== UBXN6 N-terminal proteoform versus full-length UBXN6: Virotrap interactomes in human HEK293T cells ==

UBXN6 is a UBX-domain cofactor of the segregase VCP (p97) that takes part in ubiquitin-dependent protein turnover. The canonical protein and a shorter N-terminal proteoform were each fused to the HIV-1 GAG protein and expressed in HEK293T cells. Their partners are packed into virus-like particles that bud into the medium, and these were captured through a FLAG-tagged VSV-G envelope protein to compare the two baits.

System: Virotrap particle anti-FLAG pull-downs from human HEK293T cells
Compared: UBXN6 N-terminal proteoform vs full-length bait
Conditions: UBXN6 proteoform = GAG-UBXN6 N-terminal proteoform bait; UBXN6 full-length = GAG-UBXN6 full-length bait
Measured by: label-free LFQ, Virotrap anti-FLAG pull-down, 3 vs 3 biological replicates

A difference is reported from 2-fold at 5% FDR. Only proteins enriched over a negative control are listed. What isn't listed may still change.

Of 457 proteins tested, 1 was higher and none lower in “UBXN6 proteoform” than in “UBXN6 full-length”.

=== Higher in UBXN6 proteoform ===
UBXN1 (UBX domain-containing protein 1) | 2.9-fold, 3/3 agree

UBXN1, another UBX-domain VCP cofactor, is more abundant with the proteoform.